**Homo sapiens CCNI2 Cyclin-I2**

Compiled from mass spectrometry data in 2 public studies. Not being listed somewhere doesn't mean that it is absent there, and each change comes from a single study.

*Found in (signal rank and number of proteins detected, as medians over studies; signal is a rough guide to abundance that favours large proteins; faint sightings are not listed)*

* germinal vesicle oocytes  no. 150 of 6000 (1 study)
* 2-cell embryo  no. 160 of 6100 (1 study)
* blastocyst  no. 270 of 5800 (1 study)
* oocytes  no. 160 of 1900 (1 study)